== VIT_00s0203g00200 (UspA domain-containing protein) in Vitis vinifera ==

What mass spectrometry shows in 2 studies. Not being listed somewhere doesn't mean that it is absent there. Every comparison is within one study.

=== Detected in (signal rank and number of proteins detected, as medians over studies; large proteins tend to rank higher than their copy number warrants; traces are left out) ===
berry mesocarp — no. 510 of 1400 (1 study)
berry skin (Vitis vinifera with Vitis labrusca) — no. 550 of 820 (1 study)
berry skin (Vitis vinifera with Vitis berlandieri with Vitis riparia) — no. 660 of 1000 (1 study)
berry skin — no. 690 of 1000 (1 study)

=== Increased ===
berry mesocarp of Niagara Rosada grapevine | veraison vs pre-veraison | 1.7-fold (n=3)
berry mesocarp of Niagara Rosada grapevine | post-veraison vs pre-veraison | 2.4-fold (n=3)